CRISP2, Cysteine-rich secretory protein 2, Sus scrofa

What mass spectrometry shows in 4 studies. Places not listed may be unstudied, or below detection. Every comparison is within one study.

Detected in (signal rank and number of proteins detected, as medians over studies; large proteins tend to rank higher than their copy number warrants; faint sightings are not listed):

sperm  no. 120 of 1700 (1 study)
sperm  no. 160 of 1500 (2 studies, 110 to 210)

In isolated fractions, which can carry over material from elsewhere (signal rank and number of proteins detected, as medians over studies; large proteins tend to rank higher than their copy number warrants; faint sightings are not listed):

seminal plasma, extracellular vesicles  no. 460 of 1800 (1 study)